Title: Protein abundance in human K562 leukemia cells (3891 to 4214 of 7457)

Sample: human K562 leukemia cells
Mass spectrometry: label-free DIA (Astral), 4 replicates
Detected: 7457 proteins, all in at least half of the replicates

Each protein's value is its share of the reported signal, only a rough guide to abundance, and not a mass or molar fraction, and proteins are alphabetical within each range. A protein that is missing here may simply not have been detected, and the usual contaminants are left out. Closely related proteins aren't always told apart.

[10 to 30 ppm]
ABCC4 ATP-binding cassette sub-family C member 4
ABRAXAS1 BRCA1-A complex subunit Abraxas 1
ABRAXAS2 BRISC complex subunit Abraxas 2
ACADSB Short/branched chain specific acyl-CoA dehydrogenase, mitochondrial
ACOT8 Acyl-coenzyme A thioesterase 8
AGGF1 Angiogenic factor with G patch and FHA domains 1
AGPAT3 1-acyl-sn-glycerol-3-phosphate acyltransferase gamma
AIDA Axin interactor, dorsalization-associated protein
AKR1C3 Aldo-keto reductase family 1 member C3
AKT1 RAC-alpha serine/threonine-protein kinase
AKT2 RAC-beta serine/threonine-protein kinase
ALDH1L2 Mitochondrial 10-formyltetrahydrofolate dehydrogenase
ALG9 Alpha-1,2-mannosyltransferase ALG9
ANAPC5 Anaphase-promoting complex subunit 5
ARFGEF1 Brefeldin A-inhibited guanine nucleotide-exchange protein 1
ARFGEF2 Brefeldin A-inhibited guanine nucleotide-exchange protein 2
ARHGAP35 Rho GTPase-activating protein 35
ARHGEF12 Rho guanine nucleotide exchange factor 12
ARK2N Protein ARK2N
ASCC2 Activating signal cointegrator 1 complex subunit 2
ATG4A Cysteine protease ATG4A
ATP6AP2 Renin receptor
ATPAF1 ATP synthase mitochondrial F1 complex assembly factor 1
ATXN3 Ataxin-3
AURKA Aurora kinase A
B3GAT3 Galactosylgalactosylxylosylprotein 3-beta-glucuronosyltransferase 3
BCOR BCL-6 corepressor
BEX4 Protein BEX4
BIRC2 Baculoviral IAP repeat-containing protein 2
BLOC1S3 Biogenesis of lysosome-related organelles complex 1 subunit 3
BLOC1S4 Biogenesis of lysosome-related organelles complex 1 subunit 4
BNIP2 BCL2/adenovirus E1B 19 kDa protein-interacting protein 2
BPNT2 Golgi-resident adenosine 3',5'-bisphosphate 3'-phosphatase
BPTF Nucleosome-remodeling factor subunit BPTF
BRCA1 Breast cancer type 1 susceptibility protein
C1orf122 Uncharacterized protein C1orf122
CASC3 Protein CASC3
CBL E3 ubiquitin-protein ligase CBL
CCNH Cyclin-H
CD151 CD151 antigen
CDCA2 Cell division cycle-associated protein 2
CENPF Centromere protein F
CEP350 Centrosome-associated protein 350
CEPT1 Choline/ethanolaminephosphotransferase 1
CFAP45 Cilia- and flagella-associated protein 45
CHAC2 Glutathione-specific gamma-glutamylcyclotransferase 2
CHAF1A Chromatin assembly factor 1 subunit A
CHMP4C Charged multivesicular body protein 4c
CHMP7 Charged multivesicular body protein 7
CIAO2B Cytosolic iron-sulfur assembly component 2B
CKS2 Cyclin-dependent kinases regulatory subunit 2
CMC2 COX assembly mitochondrial protein 2 homolog
CNOT11 CCR4-NOT transcription complex subunit 11
CNOT4 CCR4-NOT transcription complex subunit 4
COG7 Conserved oligomeric Golgi complex subunit 7
COG8 Conserved oligomeric Golgi complex subunit 8
COMMD3 COMM domain-containing protein 3
COQ5 2-methoxy-6-polyprenyl-1,4-benzoquinol methylase, mitochondrial
COQ7 NADPH-dependent 3-demethoxyubiquinone 3-hydroxylase, mitochondrial
CPD Carboxypeptidase D
CYBRD1 Plasma membrane ascorbate-dependent reductase CYBRD1
CYSTM1 Cysteine-rich and transmembrane domain-containing protein 1
DAB2 Disabled homolog 2
DAGLB Diacylglycerol lipase-beta
DCAKD Dephospho-CoA kinase domain-containing protein
DCP2 m7GpppN-mRNA hydrolase
DDA1 DET1- and DDB1-associated protein 1
DDIT4 DNA damage-inducible transcript 4 protein
DDX31 ATP-dependent DNA helicase DDX31
DDX55 ATP-dependent RNA helicase DDX55
DFFB DNA fragmentation factor subunit beta
DGAT1 Diacylglycerol O-acyltransferase 1
DGCR8 Microprocessor complex subunit DGCR8
DGKZ Diacylglycerol kinase zeta
DHRS13 Dehydrogenase/reductase SDR family member 13
DHRS7B Dehydrogenase/reductase SDR family member 7B
DHX33 ATP-dependent RNA helicase DHX33
DIDO1 Death-inducer obliterator 1
DMTN Dematin
DNAJC13 DnaJ homolog subfamily C member 13
DNAJC17 DnaJ homolog subfamily C member 17
DPP7 Dipeptidyl peptidase 2
DUSP23 Dual specificity protein phosphatase 23
EEFSEC Selenocysteine-specific elongation factor
EGLN1 Egl nine homolog 1
EHMT1 Histone-lysine N-methyltransferase EHMT1
ELL RNA polymerase II elongation factor ELL
ELOVL1 Very long chain fatty acid elongase 1
ENDOD1 Endonuclease domain-containing 1 protein
ERCC3 General transcription and DNA repair factor IIH helicase/translocase subunit XPB
ERGIC2 Endoplasmic reticulum-Golgi intermediate compartment protein 2
EXOC7 Exocyst complex component 7
FAM133B/FAM133A Protein FAM133B
FAM20B Glycosaminoglycan xylosylkinase
FAM83D Protein FAM83D
FAR1 Fatty acyl-CoA reductase 1
FBXO22 F-box only protein 22
FBXO30 F-box only protein 30
FBXO6 F-box only protein 6
FCSK L-fucose kinase
FRA10AC1 Protein FRA10AC1
GABPB1 GA-binding protein subunit beta-1
GAK Cyclin-G-associated kinase
GALNT12 Polypeptide N-acetylgalactosaminyltransferase 12
GAN Gigaxonin
GCC1 GRIP and coiled-coil domain-containing protein 1
GEMIN6 Gem-associated protein 6
GFER FAD-linked sulfhydryl oxidase ALR
GM2A Ganglioside GM2 activator
GNA11 Guanine nucleotide-binding protein subunit alpha-11
GNAQ Guanine nucleotide-binding protein G(q) subunit alpha
GNPAT Dihydroxyacetone phosphate acyltransferase
GNPDA2 Glucosamine-6-phosphate deaminase 2
GOLPH3L Golgi phosphoprotein 3-like
GOPC Golgi-associated PDZ and coiled-coil motif-containing protein
GPAT3 Glycerol-3-phosphate acyltransferase 3
GPR107 Protein GPR107
GPR89A/GPR89B Golgi pH regulator A
GTF3C3 General transcription factor 3C polypeptide 3
HAUS3 HAUS augmin-like complex subunit 3
HAUS5 HAUS augmin-like complex subunit 5
HEATR3 HEAT repeat-containing protein 3
HHEX Hematopoietically-expressed homeobox protein HHEX
IFT74 Intraflagellar transport protein 74 homolog
INTS14 Integrator complex subunit 14
INTS7 Integrator complex subunit 7
INTS9 Integrator complex subunit 9
IPO13 Importin-13
IQGAP3 Ras GTPase-activating-like protein IQGAP3
ISG20L2 Interferon-stimulated 20 kDa exonuclease-like 2
ITSN2 Intersectin-2
KCTD15 BTB/POZ domain-containing protein KCTD15
KDSR 3-ketodihydrosphingosine reductase
KIAA2013 Uncharacterized protein KIAA2013
KIF15 Kinesin-like protein KIF15
KIN DNA/RNA-binding protein KIN17
KNL1 Outer kinetochore KNL1 complex subunit KNL1
LMAN2L VIP36-like protein
LNPEP Leucyl-cystinyl aminopeptidase
LPCAT1 Lysophosphatidylcholine acyltransferase 1
MAD2L1BP MAD2L1-binding protein
MAGI1 Membrane-associated guanylate kinase, WW and PDZ domain-containing protein 1
MAN1B1 Endoplasmic reticulum mannosyl-oligosaccharide 1,2-alpha-mannosidase
MAP2K7 Dual specificity mitogen-activated protein kinase kinase 7
MAP3K20 Mitogen-activated protein kinase kinase kinase 20
MAPK9 Mitogen-activated protein kinase 9
MARK2 Serine/threonine-protein kinase MARK2
MBD4 Methyl-CpG-binding domain protein 4
MDP1 Magnesium-dependent phosphatase 1
MED12 Mediator of RNA polymerase II transcription subunit 12
MED20 Mediator of RNA polymerase II transcription subunit 20
MED4 Mediator of RNA polymerase II transcription subunit 4
MED8 Mediator of RNA polymerase II transcription subunit 8
METTL16 RNA N(6)-adenosine-methyltransferase METTL16
MICU1 Calcium uptake protein 1, mitochondrial
MIOS GATOR2 complex protein MIOS
MRPL42 Large ribosomal subunit protein mL42
MRPS10 Small ribosomal subunit protein uS10m
MTERF3 Transcription termination factor 3, mitochondrial
MTF2 Metal-response element-binding transcription factor 2
MTFP1 Mitochondrial fission process protein 1
MVB12A Multivesicular body subunit 12A
MYD88 Myeloid differentiation primary response protein MyD88
MYO9B Unconventional myosin-IXb
NBEAL2 Neurobeachin-like protein 2
NCBP2AS2 Protein NCBP2AS2
NCKIPSD NCK-interacting protein with SH3 domain
NDUFAB1 Acyl carrier protein, mitochondrial
NEBL Nebulette
NFE2 Transcription factor NF-E2 45 kDa subunit
NFKBIA NF-kappa-B inhibitor alpha
NKTR NK-tumor recognition protein
NLRP2 NACHT, LRR and PYD domains-containing protein 2
NME6 Nucleoside diphosphate kinase 6
NR2C2 Nuclear receptor subfamily 2 group C member 2
NSMAF Protein FAN
NUP42 Nucleoporin NUP42
NVL Nuclear valosin-containing protein-like
ODR4 Protein odr-4 homolog
OSBPL3 Oxysterol-binding protein-related protein 3
OSBPL6 Oxysterol-binding protein-related protein 6
OSTC Oligosaccharyltransferase complex subunit OSTC
PALS1 Protein PALS1
PARP12 Protein mono-ADP-ribosyltransferase PARP12
PCCA Propionyl-CoA carboxylase alpha chain, mitochondrial
PCDHB2 Protocadherin beta-2
PCNT Pericentrin
PDPK1/PDPK2P 3-phosphoinositide-dependent protein kinase 1
PDRG1 p53 and DNA damage-regulated protein 1
PEX6 Peroxisomal ATPase PEX6
PFKFB3 6-phosphofructo-2-kinase/fructose-2,6-bisphosphatase 3
PHF10 PHD finger protein 10
PHF3 PHD finger protein 3
PHF8 Histone lysine demethylase PHF8
PIK3C3 Phosphatidylinositol 3-kinase catalytic subunit type 3
PIK3CB Phosphatidylinositol 4,5-bisphosphate 3-kinase catalytic subunit beta isoform
PIKFYVE 1-phosphatidylinositol 3-phosphate 5-kinase
PINX1 PIN2/TERF1-interacting telomerase inhibitor 1
PITPNM1 Membrane-associated phosphatidylinositol transfer protein 1
PLCL1 Inactive phospholipase C-like protein 1
POGLUT1 Protein O-glucosyltransferase 1
POGLUT3 Protein O-glucosyltransferase 3
POGZ Pogo transposable element with ZNF domain
POLR2F DNA-directed RNA polymerases I, II, and III subunit RPABC2
POLR2I DNA-directed RNA polymerase II subunit RPB9
PPCS Phosphopantothenate--cysteine ligase
PPM1E Protein phosphatase 1E
PPP2R5E Serine/threonine-protein phosphatase 2A 56 kDa regulatory subunit epsilon isoform
PRUNE1 Exopolyphosphatase PRUNE1
PTDSS2 Phosphatidylserine synthase 2
PTGR3 Prostaglandin reductase 3
PTK2B Protein-tyrosine kinase 2-beta
PTRH1 Peptidyl-tRNA hydrolase
PUM2 Pumilio homolog 2
PUSL1 tRNA pseudouridine synthase-like 1
Q6ZSR9 Uncharacterized protein FLJ45252
R3HDM4 R3H domain-containing protein 4
RAB23 Ras-related protein Rab-23
RAB6B Ras-related protein Rab-6B
RABGGTA Geranylgeranyl transferase type-2 subunit alpha
RALB Ras-related protein Ral-B
RALBP1 RalA-binding protein 1
RARS2 Probable arginine--tRNA ligase, mitochondrial
RASA1 Ras GTPase-activating protein 1
RBM38/RBM24 RNA-binding protein 38
REEP4 Receptor expression-enhancing protein 4
RETREG3 Reticulophagy regulator 3
RLIG1 RNA ligase 1
RNASEL 2-5A-dependent ribonuclease
RNF138 E3 ubiquitin-protein ligase RNF138
RP9 Retinitis pigmentosa 9 protein
RSRC2 Arginine/serine-rich coiled-coil protein 2
RTF2 Replication termination factor 2
RUSF1 RUS family member 1
SAGE1 Sarcoma antigen 1
SAMD1 Sterile alpha motif domain-containing protein 1
SAP130 Histone deacetylase complex subunit SAP130
SAP30 Histone deacetylase complex subunit SAP30
SCARB1 Scavenger receptor class B member 1
SDSL Serine dehydratase-like
SEC24D Protein transport protein Sec24D
SELENOF Selenoprotein F
SHMT1 Serine hydroxymethyltransferase, cytosolic
SIGMAR1 Sigma non-opioid intracellular receptor 1
SIRT6 NAD-dependent protein deacylase sirtuin-6
SLC20A1 Sodium-dependent phosphate transporter 1
SLC25A32 Solute carrier family 25 member 32
SLC25A40 Mitochondrial glutathione transporter SLC25A40
SLC30A7 Zinc transporter 7
SLC7A6 Y+L amino acid transporter 2
SMAD3 Mothers against decapentaplegic homolog 3
SMAD4 Mothers against decapentaplegic homolog 4
SMAD5/SMAD1 Mothers against decapentaplegic homolog 5
SMYD3 Histone-lysine N-methyltransferase SMYD3
SNX15 Sorting nexin-15
SPRYD4 SPRY domain-containing protein 4
SRCAP Helicase SRCAP
SRFBP1 Serum response factor-binding protein 1
SRPK2 SRSF protein kinase 2
STEEP1 STING ER exit protein
STK3 Serine/threonine-protein kinase 3
STRN4 Striatin-4
STXBP1 Syntaxin-binding protein 1
SULT2B1 Sulfotransferase 2B1
SYNJ2BP Synaptojanin-2-binding protein
TAF5 Transcription initiation factor TFIID subunit 5
TARBP2 RISC-loading complex subunit TARBP2
TATDN3 Deoxyribonuclease TATDN3
TDRKH Tudor and KH domain-containing protein
TENT4B Terminal nucleotidyltransferase 4B
TIMM10 Mitochondrial import inner membrane translocase subunit Tim10
TIMM22 Mitochondrial import inner membrane translocase subunit Tim22
TIMMDC1 Complex I assembly factor TIMMDC1, mitochondrial
TLK1 Serine/threonine-protein kinase tousled-like 1
TLK2 Serine/threonine-protein kinase tousled-like 2
TMEM106B Transmembrane protein 106B
TMEM201 Transmembrane protein 201
TMF1 TATA element modulatory factor
TMOD1 Tropomodulin-1
TNFAIP8 Tumor necrosis factor alpha-induced protein 8
TRADD Tumor necrosis factor receptor type 1-associated DEATH domain protein
TRAF6 TNF receptor-associated factor 6
TRAPPC12 Trafficking protein particle complex subunit 12
TRIM11 E3 ubiquitin-protein ligase TRIM11
TRIT1 tRNA dimethylallyltransferase
TRMT11 tRNA (guanine(10)-N(2))-methyltransferase TRMT11
TRMT5 tRNA (guanine(37)-N(1))-methyltransferase
TRMU Mitochondrial tRNA-specific 2-thiouridylase 1
TSC22D2 TSC22 domain family protein 2
TTC19 Tetratricopeptide repeat protein 19, mitochondrial
TTK Dual specificity protein kinase TTK
UBFD1 Ubiquitin domain-containing protein UBFD1
UBR2 E3 ubiquitin-protein ligase UBR2
UFSP2 Ufm1-specific protease 2
UQCC2 Ubiquinol-cytochrome c reductase complex assembly factor 2
USP36 Ubiquitin carboxyl-terminal hydrolase 36
UTP23 rRNA-processing protein UTP23 homolog
VCPIP1 Deubiquitinating protein VCPIP1
VPS41 Vacuolar protein sorting-associated protein 41 homolog
VTI1B Vesicle transport through interaction with t-SNAREs homolog 1B
WAC WW domain-containing adapter protein with coiled-coil
WASH2P/WASH3P WAS protein family homolog 2
WASH4P/WASHC1/WASH6P/… Putative WAS protein family homolog 4
WBP4 WW domain-binding protein 4
WDFY1 WD repeat and FYVE domain-containing protein 1
WDR45B WD repeat domain phosphoinositide-interacting protein 3
WDR73 Integrator complex assembly factor WDR73
WDR81 WD repeat-containing protein 81
WDR89 WD repeat-containing protein 89
WDR91 WD repeat-containing protein 91
WIPI2 WD repeat domain phosphoinositide-interacting protein 2
XIAP E3 ubiquitin-protein ligase XIAP
YBX2 Y-box-binding protein 2
YEATS4 YEATS domain-containing protein 4
YPEL5 Protein yippee-like 5
ZC3H8 Zinc finger CCCH domain-containing protein 8
ZCRB1 Zinc finger CCHC-type and RNA-binding motif-containing protein 1
ZFYVE16 Zinc finger FYVE domain-containing protein 16
ZGPAT Zinc finger CCCH-type with G patch domain-containing protein
ZNF346 Zinc finger protein 346
ZNF687 Zinc finger protein 687
ZNF768 Zinc finger protein 768
ZNG1A/ZNG1B Zinc-regulated GTPase metalloprotein activator 1A
ZWINT Outer kinetochore KNL1 complex subunit ZWINT